Human Huh7 hepatoma cells treated with 10 mM ferric ammonium citrate versus untreated [1-274 of 548]

Huh7 human hepatoma cells were loaded with a high dose of iron, 10 mM ferric ammonium citrate, for 24 hours and compared with untreated cells. The experiment models the heavy hepatocyte iron loading seen in hereditary hemochromatosis, where cells adapt by storing, recycling and exporting iron. The ferritinophagy receptor NCOA4 is usually degraded when iron is plentiful, yet here it increases.

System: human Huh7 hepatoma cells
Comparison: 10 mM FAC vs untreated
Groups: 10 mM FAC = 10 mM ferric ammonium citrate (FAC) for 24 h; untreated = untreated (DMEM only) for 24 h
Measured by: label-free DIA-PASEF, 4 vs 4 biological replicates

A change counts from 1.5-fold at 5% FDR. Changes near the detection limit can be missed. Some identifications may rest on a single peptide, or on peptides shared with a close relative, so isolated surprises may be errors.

Of 9808 proteins compared, 491 were higher and 57 lower in “10 mM FAC” than in “untreated”.

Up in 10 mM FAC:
NCOA4: 6×, 4/4 agree
GDF15: 5.9×, 4/4 agree
AREG: 5.2×, 4/4 agree
TMEM59: 5.1×, 4/4 agree
SLC40A1: 5.1×, 4/4 agree
LAPTM4A: 4.7×, 4/4 agree
NDFIP1: 4.5×, 4/4 agree
ARRDC3: 4.5×, 4/4 agree
ITM2C: 4.3×, 4/4 agree
INHBE: 4.2×, 4/4 agree
APLP2: 4.2×, 4/4 agree
LAPTM4B: 4.2×, 4/4 agree
SDC4: 4.2×, 4/4 agree
SERPINE1: 4.1×, 4/4 agree
LRP10: 4.1×, 4/4 agree
NPDC1: 4.1×, 4/4 agree
ITM2B: 3.9×, 4/4 agree
LGR5: 3.9×, 4/4 agree
RNF24: 3.8×, 4/4 agree
TNFRSF21: 3.8×, 4/4 agree
PTGDR2: 3.8×, 4/4 agree
LRP11: 3.7×, 4/4 agree
FGF19: 3.7×, 4/4 agree
TMEM248: 3.6×, 4/4 agree
APP: 3.6×, 4/4 agree
F2RL1: 3.6×, 4/4 agree
TGFBR3: 3.5×, 4/4 agree
NDFIP2: 3.5×, 4/4 agree
CXCR4: 3.5×, 4/4 agree
NBR1: 3.4×, 4/4 agree
BGN: 3.4×, 4/4 agree
STC2: 3.4×, 4/4 agree
LTBP1: 3.4×, 4/4 agree
SLC16A9: 3.4×, 4/4 agree
FTH1: 3.3×, 4/4 agree
TGFBI: 3.3×, 4/4 agree
NRP2: 3.3×, 4/4 agree
UBA52: 3.3×, 4/4 agree
TNFRSF10B: 3.3×, 4/4 agree
NMB: 3.3×, 4/4 agree
ADIPOR1: 3.3×, 4/4 agree
SQSTM1: 3.3×, 4/4 agree
SPP1: 3.2×, 4/4 agree
HPN: 3.2×, 4/4 agree
MANSC1: 3.2×, 4/4 agree
FTL: 3.1×, 4/4 agree
TMEM127: 3.1×, 4/4 agree
IFITM2: 3.1×, 4/4 agree
LRRN1: 3×, 4/4 agree
UBL3: 3×, 4/4 agree
ZDHHC9: 3×, 4/4 agree
MICB: 3×, 4/4 agree
IFITM3: 2.9×, 4/4 agree
BRI3: 2.9×, 4/4 agree
ZNRF3: 2.9×, 4/4 agree
ACP5: 2.9×, 4/4 agree
LRIG3: 2.8×, 4/4 agree
MEF2B: 2.8×, 2/2 agree
RNF19A: 2.8×, 4/4 agree
FGFR4: 2.8×, 4/4 agree
WBP1L: 2.8×, 4/4 agree
EFNA1: 2.8×, 4/4 agree
TMEM132A: 2.8×, 4/4 agree
CLSTN3: 2.8×, 4/4 agree
IL10RB: 2.7×, 4/4 agree
TAX1BP1: 2.7×, 4/4 agree
SLC7A11: 2.7×, 4/4 agree
ABHD14A: 2.7×, 4/4 agree
NPW: 2.7×, 4/4 agree
IL32: 2.7×, 4/4 agree
FGFRL1: 2.7×, 4/4 agree
SPRY1: 2.7×, 4/4 agree
HTRA3: 2.7×, 4/4 agree
LGR4: 2.7×, 4/4 agree
SEZ6L2: 2.6×, 4/4 agree
FN1: 2.6×, 4/4 agree
IFNGR1: 2.6×, 4/4 agree
TNFRSF1A: 2.6×, 4/4 agree
BMPR1A: 2.6×, 4/4 agree
SGCE: 2.6×, 4/4 agree
CRIM1: 2.6×, 4/4 agree
NTS: 2.6×, 4/4 agree
NRSN2: 2.6×, 4/4 agree
LRIG1: 2.6×, 4/4 agree
MFGE8: 2.6×, 4/4 agree
UGCG: 2.6×, 4/4 agree
PCDHGB5: 2.6×, 4/4 agree
QPCT: 2.5×, 4/4 agree
ACVR2B: 2.5×, 4/4 agree
IL13RA1: 2.5×, 4/4 agree
GPC3: 2.5×, 4/4 agree
SYT11: 2.5×, 4/4 agree
AGT: 2.5×, 4/4 agree
GJA1: 2.5×, 4/4 agree
PRTG: 2.5×, 4/4 agree
NPNT: 2.5×, 4/4 agree
TTLL13: 2.5×, 3/3 agree
TGFBR1: 2.5×, 4/4 agree
CLDN12: 2.5×, 4/4 agree
LTBR: 2.5×, 4/4 agree
TGFBR2: 2.5×, 4/4 agree
RNF149: 2.5×, 4/4 agree
HS6ST2: 2.5×, 4/4 agree
DGCR2: 2.4×, 4/4 agree
SERPINF1: 2.4×, 4/4 agree
CLU: 2.4×, 4/4 agree
QSOX1: 2.4×, 4/4 agree
MAP1LC3B2/MAP1LC3B: 2.4×, 4/4 agree
SPRY2: 2.4×, 4/4 agree
PTP4A1: 2.4×, 4/4 agree
LDLR: 2.4×, 4/4 agree
PCDHB5: 2.4×, 4/4 agree
MPZL3: 2.4×, 4/4 agree
TMEM176B: 2.4×, 4/4 agree
SLC38A3: 2.4×, 4/4 agree
GINM1: 2.4×, 4/4 agree
MMP15: 2.4×, 4/4 agree
SNN: 2.4×, 4/4 agree
LRRC8B: 2.4×, 4/4 agree
LECT2: 2.4×, 4/4 agree
GJC1: 2.3×, 4/4 agree
GP1BB: 2.3×, 4/4 agree
MXRA8: 2.3×, 4/4 agree
RNF11: 2.3×, 4/4 agree
TRIB3: 2.3×, 4/4 agree
PRLR: 2.3×, 4/4 agree
CCPG1: 2.3×, 4/4 agree
SPINT1: 2.3×, 4/4 agree
SLC43A2: 2.3×, 4/4 agree
TIMP2: 2.3×, 4/4 agree
F2R: 2.3×, 4/4 agree
PLTP: 2.3×, 4/4 agree
FZD5: 2.3×, 4/4 agree
BMP2: 2.2×, 4/4 agree
FTHL17: 2.2×, 4/4 agree
ACVR2A: 2.2×, 4/4 agree
IL6ST: 2.2×, 4/4 agree
TFR2: 2.2×, 4/4 agree
IL4R: 2.2×, 4/4 agree
MYRF: 2.2×, 4/4 agree
SPRING1: 2.2×, 4/4 agree
BMPR2: 2.2×, 4/4 agree
SEMA4B: 2.2×, 4/4 agree
NOTCH2: 2.2×, 4/4 agree
PCOLCE2: 2.2×, 4/4 agree
TIMP3: 2.2×, 4/4 agree
GJB1: 2.2×, 4/4 agree
PLEKHB2: 2.2×, 4/4 agree
DLK1: 2.2×, 4/4 agree
FAT1: 2.1×, 4/4 agree
PRSS23: 2.1×, 4/4 agree
TSPAN4: 2.1×, 4/4 agree
FGFR3: 2.1×, 4/4 agree
OSMR: 2.1×, 4/4 agree
TNFRSF10D: 2.1×, 4/4 agree
RYK: 2.1×, 4/4 agree
KLB: 2.1×, 4/4 agree
GCNT3: 2.1×, 4/4 agree
BAMBI: 2.1×, 4/4 agree
ZBED3: 2.1×, 3/3 agree
LTBP3: 2.1×, 4/4 agree
LIFR: 2.1×, 4/4 agree
MDK: 2.1×, 4/4 agree
PCDHB2: 2.1×, 4/4 agree
TNFRSF19: 2.1×, 4/4 agree
APOE: 2.1×, 4/4 agree
HMOX1: 2.1×, 4/4 agree
SPRY4: 2.1×, 4/4 agree
SULT1C2: 2.1×, 4/4 agree
FZD3: 2.1×, 4/4 agree
LAMTOR3: 2.1×, 4/4 agree
PTGER4: 2.1×, 4/4 agree
ATP6V0C: 2.1×, 4/4 agree
ACAP1: 2×, 4/4 agree
ITGB8: 2×, 4/4 agree
NID1: 2×, 4/4 agree
LPAR6: 2×, 4/4 agree
SLCO2B1: 2×, 4/4 agree
TNIP1: 2×, 4/4 agree
ITPRIPL2: 2×, 4/4 agree
HMGN2: 2×, 4/4 agree
ACVR1B: 2×, 4/4 agree
SLC20A1: 2×, 4/4 agree
PSAP: 2×, 4/4 agree
LIPG: 2×, 4/4 agree
IGSF3: 2×, 4/4 agree
SPRED2: 2×, 4/4 agree
WBP2: 2×, 4/4 agree
TYRO3: 2×, 4/4 agree
MPZL2: 2×, 4/4 agree
IGF2R: 2×, 4/4 agree
OXTR: 2×, 4/4 agree
NCF2: 2×, 4/4 agree
TSPAN9: 2×, 4/4 agree
PDGFRB: 2×, 4/4 agree
CDON: 2×, 4/4 agree
ZNF771: 2×, 4/4 agree
FABP3: 2×, 4/4 agree

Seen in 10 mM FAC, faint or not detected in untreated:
ADGRG1: 4/4 replicates
SEMA3C: 4/4 replicates
MMP11: 4/4 replicates
HBEGF: 4/4 replicates
CXCL12: 4/4 replicates
SH3BP2: 4/4 replicates
C3orf80: 4/4 replicates
ACKR3: 4/4 replicates
PCDHGA10: 4/4 replicates
BBC3: 4/4 replicates
TMEM200B: 4/4 replicates
APLP1: 4/4 replicates
RNF130: 4/4 replicates
NECAB3: 4/4 replicates
CD83: 4/4 replicates
BHLHE41: 4/4 replicates
PCDHGA7: 4/4 replicates
ADAMTS9: 4/4 replicates
EFNA4: 4/4 replicates

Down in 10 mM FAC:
RPS6KA2: 2.5×, 2/2 agree
DGKK: 2.5×, 4/4 agree
TCF4: 2.3×, 4/4 agree
SCGB1A1: 2.2×, 4/4 agree
TBX2: 2.2×, 4/4 agree
ID1: 2.1×, 4/4 agree
CDKN1C: 2.1×, 2/2 agree
PTTG1IP: 2×, 4/4 agree
CRYBG1: 2×, 4/4 agree
IREB2: 2×, 4/4 agree
ZNF670: 1.9×, 4/4 agree
CCDC142: 1.9×, 4/4 agree
KDELR2: 1.7×, 4/4 agree
LEPROT: 1.7×, 4/4 agree
ZNF124: 1.7×, 4/4 agree
ARL4C: 1.7×, 4/4 agree
CNEP1R1: 1.7×, 4/4 agree
TUBA8: 1.7×, 4/4 agree
SERPINA3: 1.7×, 4/4 agree
ID2: 1.7×, 4/4 agree
CTSZ: 1.6×, 4/4 agree
CDKN3: 1.6×, 4/4 agree
PDX1: 1.6×, 4/4 agree
MGLL: 1.6×, 4/4 agree
SKI: 1.6×, 4/4 agree
MTG2: 1.6×, 4/4 agree
SDF4: 1.6×, 4/4 agree
METAP2: 1.6×, 4/4 agree
GLCCI1: 1.6×, 4/4 agree
LIMCH1: 1.6×, 4/4 agree
COL4A6: 1.6×, 4/4 agree
CCNF: 1.6×, 4/4 agree
HIGD1A: 1.6×, 4/4 agree
TCEANC2: 1.6×, 4/4 agree
SKIL: 1.6×, 4/4 agree
TNFAIP8L1: 1.6×, 4/4 agree
CNOT8: 1.6×, 4/4 agree
PAIP2: 1.6×, 4/4 agree
SPTSSB: 1.6×, 4/4 agree
ARF3: 1.5×, 4/4 agree
SYTL5: 1.5×, 4/4 agree
GAS2L3: 1.5×, 4/4 agree
LGMN: 1.5×, 4/4 agree
POTEF: 1.5×, 4/4 agree
AMOT: 1.5×, 4/4 agree
FBXO22: 1.5×, 4/4 agree
LY9: 1.5×, 4/4 agree
RCHY1: 1.5×, 4/4 agree
LMO4: 1.5×, 4/4 agree
CFB: 1.5×, 4/4 agree
SLC25A29: 1.5×, 4/4 agree
CGRRF1: 1.5×, 4/4 agree
DCAF15: 1.5×, 4/4 agree
NETO2: 1.5×, 4/4 agree
PCBP4: 1.5×, 4/4 agree
COX17: 1.5×, 4/4 agree
EEF1A1P5: 1.5×, 4/4 agree

NCOA4, which targets ferritin for lysosomal breakdown, and the iron exporter ferroportin rank among the strongest increases, alongside the stress-induced cytokine GDF15. IREB2 falls, as expected under iron excess. Many of the other increases are membrane, lysosomal and secreted proteins, such as APP, APLP2, ITM2B/C and LRP10.